**Urinary proteome of domestic cats with and without chronic kidney disease**

Urine was collected from domestic cats, some healthy and some with chronic kidney disease. The kidney disease was either induced surgically by removing most of the functional kidney mass or arose naturally in client-owned pets. Samples were taken either by cystocentesis (a needle into the bladder) or as voided urine from litter boxes. An equal amount of total protein per sample was digested and analysed, with a yeast enzyme added as an internal standard.

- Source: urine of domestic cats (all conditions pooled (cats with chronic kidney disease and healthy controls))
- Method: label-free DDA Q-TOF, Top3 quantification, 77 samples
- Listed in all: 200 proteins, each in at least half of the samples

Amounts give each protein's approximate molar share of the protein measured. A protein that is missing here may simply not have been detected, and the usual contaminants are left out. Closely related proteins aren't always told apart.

- CES5A Carboxylesterase 5A [Q8I034]: 22%
- A1BG Alpha-1-B glycoprotein [M3W0W4]: 7.1%
- ALB Albumin [A0A2I2U7Y0]: 6.2%
- UMOD Uromodulin [M3W230]: 4.4%
- LOC101098498 Lipocalin/cytosolic fatty-acid binding domain-containing protein [M3WIS7]: 2.2%
- A0A5F5XZ27 Ig-like domain-containing protein: 2.2%
- A0A5F5XKU3 Ig-like domain-containing protein: 1.8%
- LIPA Lipase [A0A5F5XPV2]: 1.8%
- PSAP Prosaposin [M3WI47]: 1.7%
- DNASE1 Deoxyribonuclease [M3WGM9]: 1.6%, found in 76 of 77
- NAAA N-acylethanolamine-hydrolyzing acid amidase [A0A2I2V455]: 1.5%
- A0A337S7W6 Ig-like domain-containing protein: 1.5%
- HSPG2 Heparan sulfate proteoglycan 2 [A0A5F5Y6R8]: 1.4%
- SH3BGRL3 SH3 domain-binding glutamic acid-rich-like protein 3 [M3WHM8]: 1.4%
- LOC101080826 Pepsin A [M3WJA1]: 1.3%
- M3X4T8 Ig-like domain-containing protein: 1.2%
- AGT Angiotensinogen [A0A2I2UUP6]: 1%
- LMAN2 Lectin, mannose binding 2 [M3XF94]: 0.93%
- KNG1 Kininogen 1 [A0A5F5XVF5]: 0.88%
- NAPSA Napsin A aspartic peptidase [A0A5F5XWA2]: 0.85%, found in 75 of 77
- CANT1 Galectin-3-binding protein [A0A2I2U679]: 0.73%
- LCNL1 Lipocalin like 1 [M3XCK7]: 0.69%
- PLAU Urokinase-type plasminogen activator [A0A337S474]: 0.68%
- ACE2 Angiotensin-converting enzyme 2 [Q56H28]: 0.65%
- EGF Pro-epidermal growth factor [A0A5F5Y0J7]: 0.59%
- PIGR Polymeric immunoglobulin receptor [M3W5Z6]: 0.56%
- HP Haptoglobin [E3UTY9]: 0.55%, found in 75 of 77
- SERPINA1 Serpin family A member 1 [A0A5F5XW04]: 0.55%
- LOC109496317 Lipocalin/cytosolic fatty-acid binding domain-containing protein [A0A5F5XI37]: 0.51%, found in 65 of 77
- CLU Clusterin [M3WKP2]: 0.5%
- GM2A Ganglioside GM2 activator [M3WHT1]: 0.49%, found in 75 of 77
- PTGDS Prostaglandin-H2 D-isomerase [Q29487]: 0.48%, found in 70 of 77
- A0A337SA19 Ig-like domain-containing protein: 0.44%, found in 76 of 77
- DMKN Dermokine [A0A5F5XZ81]: 0.39%, found in 74 of 77
- CAMP Cathelicidin [F1C962]: 0.38%, found in 44 of 77
- CDH13 Cadherin 13 [M3W235]: 0.38%, found in 76 of 77
- IL18BP Interleukin 18 binding protein [A0A2I2UF36]: 0.38%
- CDH1 Cadherin-1 [A0A337SG59]: 0.37%
- MPZL2 Myelin protein zero like 2 [M3WFQ7]: 0.33%, found in 76 of 77
- LOC100144393 Lipocalin/cytosolic fatty-acid binding domain-containing protein [M3VU75]: 0.31%, found in 76 of 77
- LY6D Lymphocyte antigen 6 family member D [A0A337SJ42]: 0.3%, found in 74 of 77
- LTF Lactotransferrin [M3WKU0]: 0.3%
- A0A2I2USM8 Ig-like domain-containing protein: 0.3%
- CD59 MAC-inhibitory protein [A0A5F5XQT8]: 0.3%
- FN1 Fibronectin [A0A2I2U011]: 0.28%, found in 76 of 77
- CES2 Carboxylic ester hydrolase [M3W105]: 0.28%, found in 76 of 77
- LRG1 Leucine rich alpha-2-glycoprotein 1 [A0A337S1P2]: 0.27%, found in 72 of 77
- ATOX1 Copper transport protein ATOX1 [M3W551]: 0.26%, found in 75 of 77
- LOC101094346 Uncharacterized protein [A0A5F5XFU6]: 0.25%
- B2M Beta-2-microglobulin [Q5MGS7]: 0.24%, found in 76 of 77
- CD44 CD44 antigen [A0A337SMK2]: 0.23%
- IGFBP7 Insulin like growth factor binding protein 7 [A0A2I2U3H1]: 0.23%
- AHSG Alpha-2-HS-glycoprotein [A0A5F5Y4L1]: 0.23%, found in 73 of 77
- DPP4 Dipeptidyl peptidase 4 [Q9N2I7]: 0.21%, found in 74 of 77
- ACTG1 Actin, cytoplasmic 2 [M3W6I2]: 0.21%
- PRSS8 Serine protease 8 [A0A5F5XKF7]: 0.19%, found in 76 of 77
- LYVE1 Lymphatic vessel endothelial hyaluronan receptor 1 [M3VUP6]: 0.19%, found in 75 of 77
- SHISA5 Protein shisa-5 [A0A2I2UZT1]: 0.19%, found in 72 of 77
- JCHAIN Joining chain of multimeric IgA and IgM [M3XBL5]: 0.19%, found in 73 of 77
- A0A337SA21 Ig-like domain-containing protein: 0.19%
- LRP2 LDL receptor related protein 2 [M3W5B5]: 0.18%, found in 71 of 77
- GC Vitamin D-binding protein [M3W2Z1]: 0.18%
- GP1BA Glycoprotein Ib platelet subunit alpha [A0A5F5XIK0]: 0.18%, found in 67 of 77
- DSC1 Desmocollin 1 [A0A2I2UZT4]: 0.18%, found in 74 of 77
- COL6A3 Collagen type VI alpha 3 chain [M3WHG4]: 0.17%, found in 74 of 77
- LAMP2 Lysosomal associated membrane protein 2 [A0A337STH0]: 0.17%, found in 72 of 77
- COLEC12 Collectin-12 [M3WN82]: 0.17%, found in 74 of 77
- CST3 Cystatin C [D5MTH1]: 0.16%
- APOA1 Apolipoprotein A-I [M3WPG6]: 0.16%, found in 67 of 77
- ITIH4 Inter-alpha-trypsin inhibitor heavy chain 4 [A0A5F5Y7V2]: 0.16%, found in 73 of 77
- ASAH1 Acid ceramidase [A0A2I2V0N3]: 0.15%, found in 75 of 77
- ESAM Endothelial cell adhesion molecule [A0A2I2V4V9]: 0.15%
- SOD1 Superoxide dismutase [A0A2I2UPH5]: 0.15%, found in 62 of 77
- YIPF3 Protein YIPF3 [A0A5F5XCJ6]: 0.14%, found in 75 of 77
- CRP Pentraxin family member [A0A5F5XWB9]: 0.14%, found in 74 of 77
- NUTF2 Nuclear transport factor 2 [M3X0F5]: 0.14%, found in 63 of 77
- MXRA8 Matrix remodeling-associated protein 8 [A0A337SH59]: 0.13%, found in 72 of 77
- FGA Fibrinogen alpha chain [M3W022]: 0.12%, found in 72 of 77
- DLST Dihydrolipoyllysine-residue succinyltransferase component of 2-oxoglutarate dehydrogenase complex, mitochondrial [M3W5T1]: 0.12%, found in 70 of 77
- ANGPTL3 Angiopoietin like 3 [M3WET8]: 0.11%, found in 71 of 77
- SERPINA6 Corticosteroid-binding globulin [M3WCX0]: 0.11%, found in 69 of 77
- SPP1 Secreted phosphoprotein 1 [A0A2I2UVQ2]: 0.11%, found in 60 of 77
- EFEMP1 EGF containing fibulin extracellular matrix protein 1 [M3VVE6]: 0.1%, found in 71 of 77
- A0A5F5XU81 Secreted and transmembrane 1: 0.096%, found in 70 of 77
- GSN Gelsolin [A0A5F5XIG6]: 0.093%, found in 70 of 77
- ABHD14B Putative protein-lysine deacylase ABHD14B [A0A337RXE3]: 0.092%, found in 72 of 77
- SERPINC1 Antithrombin-III [M3WLL8]: 0.091%, found in 72 of 77
- VTN Vitronectin [M3W9I5]: 0.091%, found in 75 of 77
- FBLN5 Fibulin-5 [M3WFS9]: 0.09%, found in 75 of 77
- CST6 Cystatin E/M [M3WIK5]: 0.086%, found in 70 of 77
- PLG Plasminogen [M3X3T9]: 0.086%, found in 68 of 77
- SERPIND1 Serpin family D member 1 [M3W543]: 0.085%, found in 74 of 77
- NUCB1 Nucleobindin-1 [M3W064]: 0.081%, found in 73 of 77
- A0A5F5XM97 Anaphylatoxin-like domain-containing protein: 0.077%, found in 60 of 77
- SERPINF2 Serpin family F member 2 [M3W5N0]: 0.077%, found in 75 of 77
- HMCN1 Hemicentin 1 [M3X1M2]: 0.076%, found in 73 of 77
- SDC4 Syndecan 4 [M3X6M9]: 0.074%, found in 60 of 77
- DPT Dermatopontin [M3XE34]: 0.072%, found in 57 of 77
- GNS N-acetylglucosamine-6-sulfatase [M3VUR6]: 0.072%, found in 65 of 77
- CADM4 Cell adhesion molecule 4 [A0A2I2ULF8]: 0.071%, found in 62 of 77
- GAA Lysosomal alpha-glucosidase [M3W981]: 0.069%, found in 72 of 77
- CUBN Cubilin [M3WJ25]: 0.067%, found in 62 of 77
- TTR Transthyretin [M3WEV9]: 0.066%, found in 59 of 77
- TF Transferrin [M3X260]: 0.064%, found in 70 of 77
- F11R Junctional adhesion molecule A [Q2WGK2]: 0.06%, found in 67 of 77
- CRTAC1 Cartilage acidic protein 1 [A0A2I2UDI7]: 0.06%, found in 68 of 77
- CSF1 Macrophage colony-stimulating factor 1 [M3WDW6]: 0.06%, found in 60 of 77
- MPST Sulfurtransferase [A0A337S0Y0]: 0.058%, found in 69 of 77
- ISLR Immunoglobulin superfamily containing leucine rich repeat [M3X315]: 0.058%, found in 68 of 77
- IFI30 Gamma-interferon-inducible lysosomal thiol reductase [M3WSA1]: 0.057%, found in 58 of 77
- COL18A1 Collagen type XVIII alpha 1 chain [A0A5F5XC75]: 0.056%, found in 62 of 77
- VCAM1 Vascular cell adhesion molecule 1 [M3WED4]: 0.056%, found in 60 of 77
- GUSB Beta-glucuronidase [O97524]: 0.055%, found in 57 of 77
- TPP1 Tripeptidyl-peptidase 1 [A0A2I2V5I2]: 0.055%, found in 61 of 77
- PCOLCE Procollagen C-endopeptidase enhancer [A0A5F5XK05]: 0.053%, found in 67 of 77
- A0A337S3R0 Sushi domain-containing protein: 0.05%, found in 70 of 77
- FBLN7 Fibulin 7 [M3W8Y5]: 0.049%, found in 69 of 77
- FABP2 Fatty acid-binding protein, intestinal [M3WQY4]: 0.048%, found in 56 of 77
- LOC101094275 Peptidase S1 domain-containing protein [M3X005]: 0.046%, found in 63 of 77
- COTL1 ADF-H domain-containing protein [A0A5F5XRM0]: 0.046%, found in 56 of 77
- RBP4 Retinol binding protein 4 [M5AXY1]: 0.045%, found in 41 of 77
- ANPEP Aminopeptidase N [A0A337SS27]: 0.045%, found in 60 of 77
- VASN Vasorin [M3WEQ2]: 0.045%, found in 70 of 77
- COCH Cochlin [M3WFG2]: 0.044%, found in 39 of 77
- AXL receptor protein-tyrosine kinase [A0A2I2UTQ4]: 0.044%, found in 57 of 77
- CTSZ cathepsin X [M3VVI7]: 0.042%, found in 61 of 77
- A0A5F5XP19 Ig-like domain-containing protein: 0.042%, found in 55 of 77
- BTD Biotinidase [A0A2I2U4L9]: 0.041%, found in 64 of 77
- NID1 Nidogen 1 [M3WED3]: 0.04%, found in 53 of 77
- GGT1 Glutathione hydrolase [M3VWS9]: 0.04%, found in 52 of 77
- B4GAT1 Beta-1,4-glucuronyltransferase 1 [M3WQ57]: 0.04%, found in 66 of 77
- CD248 CD248 molecule [A0A5F5XNG4]: 0.039%, found in 60 of 77
- SERPINF1 Serpin family F member 1 [M3W5N1]: 0.039%, found in 69 of 77
- TIMD4 T cell immunoglobulin and mucin domain containing 4 [A0A2I2UP29]: 0.039%, found in 61 of 77
- PROCR Protein C receptor [M3VYA2]: 0.038%, found in 61 of 77
- BCAM Basal cell adhesion molecule (Lutheran blood group) [M3W2U8]: 0.038%, found in 58 of 77
- CDSN Corneodesmosin [M3X143]: 0.038%, found in 63 of 77
- AMY2B Alpha-amylase [M3X5H0]: 0.038%, found in 41 of 77
- GAS6 Growth arrest specific 6 [M3W6Q0]: 0.038%, found in 52 of 77
- A0A2I2U5M6 Ig-like domain-containing protein: 0.037%, found in 54 of 77
- LOC101091370 Sulfotransferase [M3WQA9]: 0.037%, found in 52 of 77
- FLNA Filamin A [A0A2I2V3V8]: 0.037%, found in 62 of 77
- PLBD2 Phospholipase B-like [A0A2I2UDS4]: 0.036%, found in 58 of 77
- DDAH2 Dimethylarginine dimethylaminohydrolase 2 [M3XC02]: 0.035%, found in 60 of 77
- THY1 Thy-1 membrane glycoprotein [A0A2I2UGV7]: 0.034%, found in 46 of 77
- GLA Alpha-galactosidase [A0A2I2U1V5]: 0.034%, found in 51 of 77
- AFM Afamin [A0A2I2U1Z3]: 0.033%, found in 46 of 77
- NHLRC3 NHL repeat containing 3 [A0A2I2UPA5]: 0.033%, found in 54 of 77
- SERPINI1 Serpin family I member 1 [M3W7B6]: 0.033%, found in 55 of 77
- CDH11 Cadherin 11 [M3W046]: 0.033%, found in 47 of 77
- A0A5F5Y438 Ig-like domain-containing protein: 0.032%, found in 55 of 77
- ALPL Alkaline phosphatase, tissue-nonspecific isozyme [Q29486]: 0.032%, found in 58 of 77
- HEXA Beta-hexosaminidase [M3X8Q6]: 0.031%, found in 53 of 77
- COL1A1 Collagen type I alpha 1 chain [M3W2F5]: 0.031%, found in 46 of 77
- UBL7 Ubiquitin like 7 [M3X7A8]: 0.031%, found in 55 of 77
- HMCN2 Hemicentin 2 [M3X7U8]: 0.03%, found in 64 of 77
- UBA52 Ubiquitin-ribosomal protein eL40 fusion protein [P63052]: 0.03%, found in 73 of 77
- QPCT Glutaminyl-peptide cyclotransferase [M3WST2]: 0.029%, found in 44 of 77
- ANTXR1 ANTXR cell adhesion molecule 1 [M3W804]: 0.028%, found in 48 of 77
- NECTIN2 Nectin cell adhesion molecule 2 [M3XG03]: 0.028%, found in 60 of 77
- ATP6AP1 ATPase H+ transporting accessory protein 1 [M3WF16]: 0.028%, found in 57 of 77
- ANGPTL2 Angiopoietin like 2 [M3WA23]: 0.027%, found in 50 of 77
- CTRC Chymotrypsin C [M3W019]: 0.027%, found in 47 of 77
- CDH16 Cadherin 16 [A0A337S9Q3]: 0.027%, found in 44 of 77
- PI16 Peptidase inhibitor 16 [M3WXF2]: 0.026%, found in 42 of 77
- COL12A1 Collagen type XII alpha 1 chain [A0A2I2U432]: 0.026%, found in 48 of 77
- MEP1A Metalloendopeptidase [M3WB64]: 0.026%, found in 50 of 77
- F2 Prothrombin [M3WSI8]: 0.025%, found in 42 of 77
- MFGE8 Milk fat globule EGF and factor V/VIII domain containing [M3W678]: 0.023%, found in 48 of 77
- RNASE6 Ribonuclease A family member k6 [M3WX61]: 0.023%, found in 62 of 77
- CTSC Dipeptidyl peptidase 1 [M3W9M0]: 0.022%, found in 52 of 77
- AQP1 Aquaporin-1 [A0A2I2UAM6]: 0.021%, found in 56 of 77
- ARSA Arylsulfatase A [M3WDK2]: 0.02%, found in 44 of 77
- CTSD Cathepsin D [M3W8G3]: 0.02%, found in 42 of 77
- PIP Prolactin-induced protein [A0A337SBR4]: 0.02%, found in 40 of 77
- LOC111556219 Lipocalin/cytosolic fatty-acid binding domain-containing protein [A0A337SF46]: 0.019%, found in 51 of 77
- NAGLU N-acetyl-alpha-glucosaminidase [M3WFH8]: 0.019%, found in 48 of 77
- LOX Lysyl oxidase homolog [A0A337S0H4]: 0.019%, found in 53 of 77
- DPP7 Dipeptidyl peptidase 7 [A0A5F5XVS8]: 0.019%, found in 40 of 77
- FBLN2 Fibulin 2 [M3W7U0]: 0.019%, found in 42 of 77
- CSPG4 Chondroitin sulfate proteoglycan 4 [M3WGW7]: 0.018%, found in 43 of 77
- ACE Angiotensin-converting enzyme [A0A2I2UTZ7]: 0.018%, found in 48 of 77
- A0A5F5XZV0 Complement C3: 0.018%, found in 42 of 77
- BST2 Bone marrow stromal cell antigen 2 [A0A2I2U769]: 0.018%, found in 45 of 77
- CDH3 Cadherin 3 [A0A2I2UB75]: 0.016%, found in 43 of 77
- CILP2 Cartilage intermediate layer protein 2 [M3WKI3]: 0.016%, found in 42 of 77
- HBEGF Proheparin-binding EGF-like growth factor [M3VWC1]: 0.015%, found in 48 of 77
- CD80 B-lymphocyte activation antigen B7-1 (CD80) [Q9GMZ8]: 0.015%, found in 44 of 77
- MGAM Maltase-glucoamylase [M3WPP7]: 0.014%, found in 40 of 77
- CTSS Cathepsin S [M3W0Q1]: 0.014%, found in 41 of 77
- PHPT1 14 kDa phosphohistidine phosphatase [M3X816]: 0.013%, found in 44 of 77
- IL1RAP Interleukin 1 receptor accessory protein [M3WNU0]: 0.012%, found in 40 of 77
- ITIH5 Inter-alpha-trypsin inhibitor heavy chain 5 [M3WEM7]: 0.012%, found in 40 of 77
- LSAMP Limbic system associated membrane protein [A0A337SES8]: 0.012%, found in 45 of 77
- SGSH N-sulfoglucosamine sulfohydrolase [M3VVP5]: 0.012%, found in 41 of 77
- SERPING1 Serpin family G member 1 [A0A5F5Y090]: 0.012%, found in 39 of 77
- DNASE2 Deoxyribonuclease-2-alpha [M3VUU5]: 0.011%, found in 43 of 77
- ITM2B Integral membrane protein 2 [A0A2I2UVC1]: 0.011%, found in 41 of 77
- F12 Coagulation factor XII [A0A5F5XVN3]: 0.0084%, found in 39 of 77
- GPX3 Glutathione peroxidase [A0A2I2V5E5]: 0.0075%, found in 40 of 77

Carboxylesterase 5A (cauxin), a protein cats secrete abundantly into urine from the proximal tubule, dominates the list, well ahead of alpha-1-B glycoprotein, albumin and uromodulin. Filtered plasma proteins such as angiotensinogen, haptoglobin and kininogen appear alongside kidney-derived proteins such as EGF and cadherin 16, and the lipocalin-family proteins are typical of carnivore urine. Hemoglobin can enter urine through blood from cystocentesis, and skin or fur proteins can enter voided samples from litter boxes, so both depend partly on how the urine was collected.